## Proteins co-purifying with FLAG-tagged ZHX3 from human HepG2 hepatoma cells

ZHX3 is a zinc-finger and homeobox transcriptional repressor, and variants near its gene are associated with fasting blood glucose and type 2 diabetes risk. HepG2 human hepatoma cells stably expressing FLAG-ZHX3-V5, or carrying an empty vector, were SILAC-labelled and treated with the proteasome inhibitor MG132 to limit bait turnover. Lysates were immunoprecipitated with anti-FLAG beads, and proteins enriched in the ZHX3 pull-down over the empty-vector pull-down were taken as candidate interactors.

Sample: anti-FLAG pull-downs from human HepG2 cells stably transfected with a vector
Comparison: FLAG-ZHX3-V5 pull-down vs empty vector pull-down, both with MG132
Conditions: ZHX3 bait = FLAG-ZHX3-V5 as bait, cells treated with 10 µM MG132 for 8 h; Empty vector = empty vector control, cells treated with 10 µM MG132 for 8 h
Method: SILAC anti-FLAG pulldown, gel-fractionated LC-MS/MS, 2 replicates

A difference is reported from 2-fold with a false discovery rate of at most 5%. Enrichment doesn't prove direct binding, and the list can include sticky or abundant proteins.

Of 1169 proteins compared, 1 was enriched.

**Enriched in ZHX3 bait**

| gene | protein name | factor |
| --- | --- | --- |
| ZHX3 | Zinc fingers and homeoboxes protein 3 | 49-fold |

The bait ZHX3 is by far the most enriched protein, confirming that the pull-down worked. Weaker or transient partners, such as transcription factors, may not reach significance in this comparison.